== Sus scrofa APEX1 – DNA-(apurinic or apyrimidinic site) endonuclease ==

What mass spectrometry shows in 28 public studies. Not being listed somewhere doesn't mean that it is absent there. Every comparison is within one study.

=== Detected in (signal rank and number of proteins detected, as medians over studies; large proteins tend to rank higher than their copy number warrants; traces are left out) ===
pituitary gland  no. 270 of 6400 (1 study)
peripheral blood mononuclear cells  no. 220 of 2800 (1 study)
bladder urothelium  no. 150 of 490 (1 study)
pancreatic ductal organoids  no. 690 of 8300 (1 study)
endometrium  no. 550 of 5100 (1 study)
pancreas  no. 770 of 6500 (2 studies, 610 to 930)
IPEC-J2 cells (Sus scrofa with Salmonella enterica)  no. 460 of 2100 (1 study)
liver  no. 850 of 5600 (1 study)
lung  no. 750 of 4200 (2 studies, 710 to 800)
lung  no. 620 of 2800 (2 studies, 130 to 1100)
cecum  no. 700 of 3500 (1 study)
proximal colon  no. 770 of 3500 (1 study)
IPEC-J2 cells  no. 610 of 2000 (1 study)
right atrium  no. 1100 of 5200 (1 study)
left atrium  no. 1100 of 5200 (1 study)
lung lower lobe  no. 890 of 3200 (1 study)
vocal fold  no. 660 of 1600 (1 study)
left ventricle  no. 1200 of 5000 (1 study)
ileum  no. 980 of 3300 (1 study)
lung upper lobe  no. 960 of 2900 (1 study)
longissimus dorsi muscle  no. 1300 of 5100 (1 study)
right ventricle  no. 1300 of 5000 (1 study)
kidney  no. 1100 of 3300 (1 study)
small intestine submucosa  no. 710 of 1300 (1 study)
airway leukocytes  no. 980 of 2400 (1 study)
granulosa cells  no. 1200 of 3700 (2 studies, 300 to 2200)
duodenum  no. 1300 of 3500 (1 study)
heart  no. 850 of 1400 (1 study)
breast  no. 1100 of 2200 (1 study)
cerebral cortex  no. 1700 of 4600 (1 study)
heart left ventricle  no. 1700 of 3500 (1 study)
heart  no. 1400 of 2400 (1 study)
anterior pituitary cells  no. 2400 of 6400 (1 study)
artery  no. 1400 of 2100 (1 study)
caudate nucleus  no. 2300 of 5100 (1 study)
distal colon  no. 1800 of 3200 (1 study)
skeletal muscle  no. 2000 of 3000 (1 study)
jejunum  no. 2300 of 3500 (1 study)

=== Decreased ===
6 months vs 0 months old, large-body Lijiang pigs [longissimus dorsi muscle of large-body Lijiang pigs]: 1.7-fold (n=3)